ZMO1805 phosphoglycolate phosphatase, Zymomonas mobilis

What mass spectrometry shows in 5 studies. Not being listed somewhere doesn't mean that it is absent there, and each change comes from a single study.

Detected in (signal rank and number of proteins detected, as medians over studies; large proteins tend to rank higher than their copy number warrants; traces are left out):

- cultured cells — rank 690 of 1500 (5 studies, 540 to 930)

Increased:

- extracellular fraction (culture supernatant) of Zymomonas mobilis ZM4 expressing Caulobacter crescentus glycosyl hydrolase GH3 | sucrose-adapted growth vs glucose growth | 2.4× (n=3)
- Zymomonas mobilis ZM4 cultures grown anaerobically | 25% hydrolysate vs minimal medium | 1.7× (n=3)
- Zymomonas mobilis ZM4 cultures grown anaerobically | 50% hydrolysate vs minimal medium | 2.3× (n=3)
- Zymomonas mobilis ZM4 cultures grown anaerobically | 100% hydrolysate vs minimal medium | 3.2× (n=3)

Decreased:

- cell pellets of Zymomonas mobilis ZM4 expressing Caulobacter crescentus glycosyl hydrolase GH3 | cellobiose-adapted growth vs glucose growth | 2.4× (n=3)